Title: MRPL41 (MRPL41 protein), Bos taurus

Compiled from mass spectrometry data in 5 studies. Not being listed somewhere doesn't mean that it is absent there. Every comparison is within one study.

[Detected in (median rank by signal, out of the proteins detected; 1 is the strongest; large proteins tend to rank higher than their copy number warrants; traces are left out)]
- testis; rank 1700 of 4400 (1 study)
- myoblasts; rank 2100 of 4800 (1 study)
- rumen epithelium; rank 2100 of 3000 (1 study)
- kidney; rank 2700 of 5200 (1 study)

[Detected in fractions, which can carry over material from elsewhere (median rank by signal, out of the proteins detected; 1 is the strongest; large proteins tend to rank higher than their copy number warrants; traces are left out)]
- heart, mitochondria; rank 410 of 3500 (1 study)